**lgals4.2 Galectin, Xenopus tropicalis [F6V4W2]**

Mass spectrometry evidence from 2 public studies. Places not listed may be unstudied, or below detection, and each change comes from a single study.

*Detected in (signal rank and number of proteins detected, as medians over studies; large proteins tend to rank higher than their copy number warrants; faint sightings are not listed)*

• toe tip with claw  #100 of 2100 (1 study)
• toe tip  #150 of 2300 (1 study)
• back skin  #180 of 2100 (1 study)

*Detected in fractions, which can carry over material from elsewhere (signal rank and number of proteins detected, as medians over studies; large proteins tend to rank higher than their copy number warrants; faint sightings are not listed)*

• skin, stratum corneum  #60 of 1200 (1 study)